**mannosyl-glycoprotein endo-beta-N-acetylglucosaminidase (ENGASE), Sus scrofa**

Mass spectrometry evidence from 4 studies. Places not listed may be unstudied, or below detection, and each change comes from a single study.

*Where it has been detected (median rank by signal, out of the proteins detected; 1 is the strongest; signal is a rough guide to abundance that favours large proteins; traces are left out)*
• ileum	#1900 of 3300 (1 study)
• pancreas	#3200 of 6900 (1 study)
• jejunum	#2400 of 3500 (1 study)
• pituitary gland	#3700 of 6400 (1 study)
• pancreatic ductal organoids	#4800 of 8300 (1 study)